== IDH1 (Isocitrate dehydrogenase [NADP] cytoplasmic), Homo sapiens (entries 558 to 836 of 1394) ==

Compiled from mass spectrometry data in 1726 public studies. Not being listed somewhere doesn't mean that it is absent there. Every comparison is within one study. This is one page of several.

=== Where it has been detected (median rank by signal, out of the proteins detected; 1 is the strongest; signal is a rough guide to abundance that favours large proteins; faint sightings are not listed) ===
• SKOV3-IP1 cells  no. 680 of 6300 (1 study)
• 293T cells (Homo sapiens with Severe acute respiratory syndrome coronavirus 2)  no. 750 of 7600 (1 study)
• intervertebral disc (Homo sapiens with Mycobacterium tuberculosis)  no. 320 of 1400 (1 study)
• OE33 cells  no. 580 of 4600 (2 studies, 140 to 1000)
• OCI-AML5 cells  no. 660 of 5900 (1 study)
• NCI-H929 cells  no. 800 of 8500 (1 study)
• SK-N-BE(2) cells  no. 700 of 6600 (2 studies, 500 to 900)
• COR-L24 cells  no. 800 of 8500 (1 study)
• bone marrow mesenchymal stromal cells  no. 600 of 4800 (2 studies, 230 to 980)
• chorionic villi  no. 290 of 1100 (2 studies, 230 to 360)
• MD55A3 cells  no. 760 of 7700 (1 study)
• THP-1 cells (Homo sapiens with Mycobacterium marinum)  no. 480 of 3100 (1 study)
• placental villi (Homo sapiens with Zika virus)  no. 490 of 3200 (1 study)
• bone marrow mesenchymal progenitor cells  no. 510 of 3500 (1 study)
• uterosacral ligament  no. 260 of 870 (1 study)
• carotid artery  no. 310 of 1300 (2 studies, 240 to 390)
• Huh7 cells (Homo sapiens with Poliovirus)  no. 370 of 1800 (1 study)
• glomerulus  no. 360 of 1600 (6 studies, 190 to 550)
• endometrial stromal cells  no. 310 of 1300 (1 study)
• SK-MEL-239 cells  no. 600 of 4700 (1 study)
• retina  no. 570 of 4100 (2 studies, 320 to 820)
• thrombus  no. 380 of 1800 (2 studies, 340 to 410)
• esophageal epithelium  no. 450 of 2500 (1 study)
• Patu-T cells  no. 470 of 2800 (1 study)
• colon cancer cells  no. 700 of 6100 (1 study)
• high-grade glioma  no. 530 of 3500 (2 studies, 460 to 610)
• SUM159PT cells  no. 680 of 5600 (5 studies, 540 to 1000)
• dental pulp stem cells  no. 600 of 4400 (1 study)
• liver sinusoidal endothelial cells  no. 750 of 6800 (1 study)
• femoral artery  no. 550 of 3600 (1 study)
• SK-N-SH cells (Homo sapiens with Severe acute respiratory syndrome coronavirus 2)  no. 620 of 4600 (1 study)
• Caki-2 cells  no. 420 of 2100 (2 studies, 390 to 450)
• HGEK-16 gingival keratinocytes (Homo sapiens with Aggregatibacter aphrophilus)  no. 530 of 3300 (1 study)
• carotid atherosclerotic plaque  no. 510 of 3000 (2 studies, 220 to 790)
• fibroblastic foci  no. 410 of 2000 (2 studies, 340 to 480)
• HFF-1 cells  no. 630 of 4700 (4 studies, 420 to 890)
• 1BR3-hTERT cells  no. 790 of 7400 (1 study)
• follicular fluid  no. 290 of 980 (1 study)
• pancreatic ductal adenocarcinoma xenograft (Homo sapiens with Mus musculus)  no. 490 of 2800 (1 study)
• tubulointerstitium  no. 330 of 1300 (1 study)
• Hs68 cells  no. 320 of 1200 (1 study)
• T24 cells  no. 620 of 4400 (4 studies, 190 to 1000)
• BJ-5ta cells  no. 750 of 6400 (1 study)
• LN-229 cells  no. 420 of 2000 (2 studies, 140 to 690)
• SK-OV-3 cells  no. 590 of 3900 (5 studies, 240 to 870)
• SK-N-BE(2)-C cells  no. 650 of 4700 (1 study)
• BEAS-2B cells  no. 680 of 5100 (2 studies, 650 to 710)
• left atrial appendage  no. 440 of 2200 (1 study)
• peripheral blood AML blasts  no. 710 of 5500 (1 study)
• H460 cells  no. 660 of 4800 (2 studies, 560 to 750)
• iPSC-derived neural stem cells (Homo sapiens with Zika virus)  no. 370 of 1500 (1 study)
• hCMEC/D3 cells  no. 710 of 5500 (2 studies, 700 to 720)
• pancreatic stellate cells  no. 490 of 2600 (2 studies, 470 to 520)
• aortic smooth muscle cells  no. 700 of 5300 (1 study)
• tumor pericytes  no. 720 of 5600 (1 study)
• lung alveoli  no. 400 of 1700 (1 study)
• foreskin fibroblasts  no. 530 of 3000 (3 studies, 180 to 740)
• CD34+ bone marrow cells  no. 620 of 4100 (1 study)
• SK-MEL-2 cells  no. 790 of 6600 (1 study)
• SNU-423 cells  no. 790 of 6600 (1 study)
• A375 cells  no. 740 of 5800 (15 studies, middle half 570 to 980)
• RMG-1 cells  no. 500 of 2500 (1 study)
• tumor-associated macrophages  no. 670 of 4700 (2 studies, 13 to 1300)
• CD4+CCR6+ T cells  no. 700 of 5000 (1 study)
• fibroblasts  no. 750 of 5700 (6 studies, 400 to 1600)
• TT cells  no. 890 of 8100 (1 study)
• HEK293 Flp-In cells  no. 910 of 8400 (1 study)
• HMy2.C1R cells  no. 880 of 7700 (1 study)
• drain fluid  no. 380 of 1500 (1 study)
• NALM-6 cells  no. 900 of 8100 (1 study)
• THP-1 macrophages  no. 570 of 3200 (11 studies, middle half 380 to 620)
• ME-1 cells  no. 760 of 5800 (1 study)
• MIA PaCa-2 cells  no. 710 of 5000 (12 studies, middle half 560 to 780)
• 293T cells  no. 740 of 5400 (2 studies, 730 to 740)
• mural thrombus  no. 420 of 1700 (1 study)
• BT12 cells  no. 490 of 2400 (1 study)
• gingival crevicular fluid (Homo sapiens with microbial community)  no. 500 of 2500 (1 study)
• placental villi  no. 580 of 3200 (1 study)
• HPDE cells  no. 510 of 2500 (1 study)
• HK-2 cells (Homo sapiens with Severe acute respiratory syndrome coronavirus 2)  no. 670 of 4300 (1 study)
• brain  no. 680 of 4500 (4 studies, 470 to 940)
• gingival crevicular fluid  no. 300 of 880 (1 study)
• JHOC-5 cells  no. 840 of 6900 (2 studies, 800 to 890)
• small intestine epithelium  no. 300 of 890 (1 study)
• SK-N-SH cells (Homo sapiens with West Nile virus)  no. 580 of 3200 (1 study)
• breast cell lines  no. 500 of 2300 (1 study)
• thyroid  no. 450 of 1900 (3 studies, 390 to 770)
• PNT1A cells  no. 750 of 5300 (1 study)
• LM2 cells  no. 890 of 7400 (1 study)
• Ramos cells  no. 690 of 4500 (5 studies, 580 to 1500)
• MOLT-4 cells  no. 770 of 5600 (2 studies, 680 to 870)
• anus  no. 530 of 2600 (1 study)
• vertebral bone marrow  no. 290 of 760 (1 study)
• neuroblastoma cells  no. 500 of 2300 (2 studies, 230 to 780)
• Huh7 cells (Homo sapiens with Dengue virus)  no. 450 of 1800 (1 study)
• SK-N-SH cells  no. 600 of 3300 (1 study)
• blood  no. 490 of 2200 (2 studies, 170 to 810)
• PANC-1 and stellate cell co-culture  no. 490 of 2200 (1 study)
• diffuse intrinsic pontine glioma cells  no. 540 of 2600 (1 study)
• SQ20B cells  no. 600 of 3200 (1 study)
• 786-O cells  no. 420 of 1600 (3 studies, 200 to 610)
• osteosarcoma cells  no. 890 of 7100 (1 study)
• vertebral bone  no. 200 of 360 (1 study)
• mammary gland  no. 330 of 950 (1 study)
• SW620 cells  no. 750 of 5000 (6 studies, 630 to 1100)
• OPM-2 cells  no. 960 of 8100 (1 study)
• CCRF-CEM cells  no. 640 of 3600 (1 study)
• mature scar  no. 400 of 1400 (1 study)
• HGEK-16 gingival keratinocytes (Homo sapiens with Aggregatibacter aphrophilus with Aggregatibacter actinomycetemcomitans)  no. 620 of 3300 (1 study)
• A375R cells  no. 810 of 5600 (1 study)
• surgical drain fluid  no. 440 of 1700 (1 study)
• kidney organoids  no. 670 of 3800 (2 studies, 540 to 800)
• SK-N-SH cells (Homo sapiens with Japanese encephalitis virus)  no. 620 of 3200 (1 study)
• vertebra bone marrow  no. 810 of 5400 (1 study)
• HGEK-16 gingival keratinocytes  no. 610 of 3100 (1 study)
• HEK293T cells  no. 790 of 5200 (45 studies, middle half 620 to 1100)
• embryo  no. 380 of 1200 (1 study)
• T47D cells  no. 720 of 4300 (8 studies, middle half 550 to 1000)
• heart left ventricle  no. 690 of 4000 (4 studies, 490 to 1600)
• right ventricle myocardium  no. 560 of 2600 (1 study)
• PEER cells  no. 640 of 3400 (1 study)
• cultured cancer cells  no. 1000 of 8300 (1 study)
• pancreatic ductal adenocarcinoma cells  no. 420 of 1400 (1 study)
• glioblastoma stem cells  no. 650 of 3400 (1 study)
• MDA-MB-231 cells  no. 720 of 4100 (38 studies, middle half 420 to 1100)
• OSU-CLL cells  no. 320 of 840 (1 study)
• OVSAHO cells  no. 790 of 5000 (1 study)
• prostate cancer cells  no. 940 of 7100 (3 studies, 210 to 1300)
• sputum  no. 420 of 1400 (4 studies, 190 to 610)
• MelJuSo cells  no. 800 of 5000 (2 studies, 410 to 1200)
• sural nerve  no. 340 of 920 (1 study)
• MEG-01 cells  no. 970 of 7300 (2 studies, 680 to 1300)
• RPE1 cells  no. 630 of 3000 (5 studies, 370 to 1100)
• HFF-1 cells (Homo sapiens with Monkeypox virus)  no. 630 of 3000 (1 study)
• decidua  no. 500 of 1900 (1 study)
• U251 cells  no. 850 of 5400 (3 studies, 690 to 1400)
• EA.hy926 cells  no. 1000 of 7900 (2 studies, 920 to 1100)
• astrocytes  no. 730 of 4000 (3 studies, 680 to 1100)
• PEO1 cells  no. 920 of 6300 (1 study)
• ACH-3P cells  no. 590 of 2600 (1 study)
• glioma stem cells  no. 980 of 7000 (3 studies, 94 to 1300)
• intrahepatic cholangiocarcinoma cell lines  no. 610 of 2700 (1 study)
• left ventricle  no. 890 of 5600 (4 studies, 540 to 1200)
• MOLT-16 cells  no. 690 of 3400 (1 study)
• saliva  no. 330 of 770 (9 studies, middle half 220 to 370)
• gingiva  no. 450 of 1400 (1 study)
• differentiated neurons  no. 680 of 3200 (1 study)
• intervertebral disc  no. 450 of 1400 (1 study)
• PLB-985 cells  no. 930 of 5900 (1 study)
• paraganglioma  no. 710 of 3500 (1 study)
• RPTEC/TERT1 cells  no. 700 of 3300 (2 studies, 660 to 740)
• hippocampal graft (Homo sapiens with Mus musculus)  no. 1100 of 7600 (1 study)
• intracranial artery  no. 250 of 420 (1 study)
• Expi293F cells  no. 720 of 3400 (1 study)
• T-REx-293 cells  no. 1000 of 7100 (2 studies, 930 to 1100)
• IMR-32 cells  no. 690 of 3200 (1 study)
• SD-1 cells  no. 930 of 5700 (1 study)
• HL-60 cells  no. 840 of 4600 (6 studies, 450 to 1400)
• T-ALL cells  no. 860 of 4800 (2 studies, 380 to 1300)
• MDA-MB-436 cells  no. 500 of 1600 (1 study)
• NCI-H23 cells  no. 910 of 5400 (2 studies, 720 to 1100)
• MM.1S cells  no. 940 of 5600 (8 studies, middle half 730 to 1100)
• HLE-B3 cells  no. 850 of 4600 (1 study)
• giant cell tumor of bone cells  no. 1000 of 7000 (1 study)
• muscle-tendon tissue  no. 690 of 3000 (1 study)
• SUIT-2 cells  no. 600 of 2300 (2 studies, 560 to 640)
• chronic lymphocytic leukemia cells  no. 780 of 3800 (3 studies, 730 to 1200)
• myoblasts (Homo sapiens with Zika virus)  no. 720 of 3300 (1 study)
• kidney tubules  no. 890 of 5000 (1 study)
• astrocytes (Homo sapiens with Severe acute respiratory syndrome coronavirus 2)  no. 950 of 5600 (1 study)
• MO3.13 cells  no. 550 of 1800 (4 studies, 430 to 990)
• JeKo-1 cells  no. 960 of 5500 (1 study)
• feces  no. 320 of 610 (1 study)
• craniopharyngioma  no. 780 of 3600 (1 study)
• HUVEC-CS cells  no. 1000 of 5900 (1 study)
• skeletal muscle  no. 600 of 2100 (17 studies, middle half 510 to 690)
• SK-N-BE(2) cells (Homo sapiens with Human alphaherpesvirus 3)  no. 980 of 5600 (1 study)
• CD4+ CAR-T cells  no. 940 of 5100 (1 study)
• myoblasts  no. 680 of 2700 (2 studies, 650 to 720)
• saliva (microbial community with Homo sapiens)  no. 440 of 1100 (1 study)
• olfactory bulb  no. 740 of 3000 (2 studies, 500 to 980)
• heart  no. 700 of 2800 (5 studies, 320 to 2000)
• SF188 cells  no. 700 of 2800 (1 study)
• HCT-15 cells  no. 1000 of 5900 (2 studies, 270 to 1800)
• skin tumor  no. 1100 of 6500 (1 study)
• Flp-In 293 cells  no. 1200 of 7700 (1 study)
• tonsil  no. 810 of 3600 (2 studies, 800 to 830)
• brainstem  no. 860 of 4000 (1 study)
• Jurkat cells  no. 1000 of 5600 (17 studies, middle half 910 to 1300)
• skeletal muscle fibers  no. 630 of 2200 (7 studies, 440 to 840)
• cardiac microtissue  no. 790 of 3300 (1 study)
• anterior lens capsule  no. 1000 of 5500 (1 study)
• gastric tumor stroma  no. 540 of 1500 (1 study)
• peripheral nerve  no. 290 of 450 (1 study)
• cerebellum  no. 840 of 3700 (5 studies, 760 to 1100)
• epiretinal membrane  no. 470 of 1200 (1 study)
• AC16 cells (Homo sapiens with Severe acute respiratory syndrome coronavirus 2)  no. 910 of 4400 (1 study)
• HMEC-1 cells  no. 800 of 3300 (1 study)
• hepatic stellate cells  no. 1100 of 6400 (1 study)
• KBM-7 cells  no. 1200 of 7500 (1 study)
• amnion  no. 640 of 2100 (1 study)
• 1411H cells  no. 630 of 2100 (1 study)
• coronary artery endothelial cells  no. 770 of 3100 (3 studies, 350 to 1200)
• RKO cells  no. 1000 of 5200 (9 studies, middle half 650 to 1200)
• MKL-1 cells (Homo sapiens with Merkel cell polyomavirus)  no. 870 of 3900 (1 study)
• trigeminal ganglion  no. 670 of 2300 (1 study)
• premotor cortex  no. 850 of 3700 (1 study)
• cerebral cortex  no. 960 of 4600 (6 studies, 370 to 1600)
• HEK293 cells  no. 1000 of 5500 (50 studies, middle half 770 to 1300)
• meninges  no. 740 of 2800 (2 studies, 720 to 770)
• astrocytes (Homo sapiens with Human immunodeficiency virus 1 with Severe acute respiratory syndrome coronavirus 2)  no. 1100 of 5600 (1 study)
• Merkel cell carcinoma xenograft tumor (Homo sapiens with Mus musculus)  no. 1500 of 11000 (1 study)
• UM-UC-3 cells  no. 910 of 4100 (2 studies, 600 to 1200)
• OMM2.3 cells  no. 820 of 3300 (1 study)
• left ventricle myocardium  no. 740 of 2700 (3 studies, 520 to 790)
• HSC-6 cells  no. 810 of 3200 (1 study)
• LNCaP-abl cells  no. 620 of 1900 (1 study)
• naive B cells  no. 830 of 3300 (2 studies, 420 to 1200)
• bronchoalveolar lavage fluid (Homo sapiens with Severe acute respiratory syndrome coronavirus 2)  no. 390 of 720 (1 study)
• HEL cells  no. 1100 of 5500 (1 study)
• lymphoma cell lines  no. 1400 of 9100 (1 study)
• T cells  no. 900 of 3700 (7 studies, 670 to 1800)
• BJ fibroblasts  no. 730 of 2500 (1 study)
• Kasumi-1 cells  no. 990 of 4500 (3 studies, 430 to 1000)
• myocardium  no. 780 of 2800 (1 study)
• medulla oblongata  no. 800 of 2900 (1 study)
• vagina (microbial community with Homo sapiens)  no. 340 of 520 (1 study)
• HSB-2 cells  no. 860 of 3300 (1 study)
• temporal artery  no. 970 of 4200 (1 study)
• urine  no. 540 of 1300 (10 studies, middle half 380 to 750)
• ES-2 cells  no. 1000 of 4800 (1 study)
• PC-3 and PC-3M cells  no. 790 of 2600 (1 study)
• B cells  no. 830 of 2900 (3 studies, 590 to 1100)
• proximal tubular epithelial cells  no. 1200 of 6400 (1 study)
• dorsolateral prefrontal cortex  no. 820 of 2800 (1 study)
• white matter  no. 780 of 2600 (5 studies, 490 to 1100)
• melanoma tumor  no. 810 of 2700 (1 study)
• H1975 cells  no. 860 of 3000 (1 study)
• intestine  no. 760 of 2400 (2 studies, 280 to 1200)
• H226 cells  no. 880 of 3100 (1 study)
• NCI-H1650 cells  no. 910 of 3300 (1 study)
• HCC38 cells  no. 490 of 960 (1 study)
• LPS141 cells  no. 1300 of 6600 (1 study)
• HFF-1 cells (Homo sapiens with Human betaherpesvirus 5)  no. 1100 of 5100 (1 study)
• red blood cells  no. 450 of 800 (4 studies, 280 to 560)
• H1688 cells  no. 740 of 2200 (1 study)
• LP-1 cells  no. 1400 of 8100 (1 study)
• amygdala  no. 660 of 1700 (1 study)
• HK-2 cells  no. 1100 of 4600 (2 studies, 390 to 1800)
• frontal cortex  no. 950 of 3500 (6 studies, 610 to 1300)
• menstrual blood-derived mesenchymal stem cells  no. 580 of 1300 (1 study)
• DKFZ-BT66 cells  no. 1200 of 5700 (1 study)
• CD8+ CAR-T cells  no. 1300 of 6400 (1 study)
• myospheres  no. 810 of 2500 (1 study)
• differentiated SH-SY5Y cells  no. 600 of 1300 (1 study)
• interventricular septum  no. 1200 of 5400 (1 study)
• SUIT-2.028 cells  no. 690 of 1700 (1 study)
• HFF cells infected with parasites (Toxoplasma gondii with Homo sapiens)  no. 1100 of 4000 (1 study)
• pancreatic cancer cells  no. 1300 of 6300 (3 studies, 500 to 1800)
• right atrial appendage  no. 1000 of 3900 (1 study)
• C1R cells  no. 800 of 2200 (1 study)
• occipital artery  no. 1100 of 4200 (1 study)
• RH36 cells  no. 1100 of 4300 (1 study)
• adipose-derived stem cells  no. 940 of 3100 (1 study)
• dental plaque (microbial community with Homo sapiens)  no. 840 of 2500 (1 study)
• appendix  no. 760 of 2000 (1 study)
• temporal lobe  no. 1000 of 3800 (1 study)
• D283 Med cells  no. 1700 of 9600 (1 study)
• skin dermal-epidermal junction  no. 520 of 920 (1 study)
• CD4+ T cells  no. 1500 of 7700 (3 studies, 750 to 3200)
• reticulocytes  no. 590 of 1200 (1 study)
• dental pulp  no. 510 of 870 (1 study)
• CuFi-5 cells  no. 1100 of 3700 (1 study)
• VM-Cub-1 cells  no. 860 of 2400 (1 study)
• Caki-1 cells  no. 820 of 2200 (3 studies, 610 to 1200)
• leukocytes  no. 520 of 880 (1 study)
• AMO-1 cells  no. 1100 of 3900 (2 studies, 970 to 1200)
• ECRF24 cells  no. 1000 of 3300 (1 study)
• Burkitt lymphoma tumor  no. 1200 of 4900 (1 study)